## Rhodotorula toruloides RHTO_03473 3-hydroxyacyl-CoA-dehydrogenase, mitochondrial [M7WIC5]

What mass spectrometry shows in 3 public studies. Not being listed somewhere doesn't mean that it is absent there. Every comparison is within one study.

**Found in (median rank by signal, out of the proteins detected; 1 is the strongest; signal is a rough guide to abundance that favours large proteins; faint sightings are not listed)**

- cultured cells [#580 of 2800 (3 studies, 430 to 1100)]

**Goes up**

- Rhodotorula toruloides cells grown on xylose in batch bioreactors; 120 h stationary phase vs 48 h exponential phase: 1.6-fold (n=3)
- Rhodotorula toruloides cells grown on xylose in batch bioreactors; 168 h late stationary phase vs 48 h exponential phase: 1.6-fold (n=3)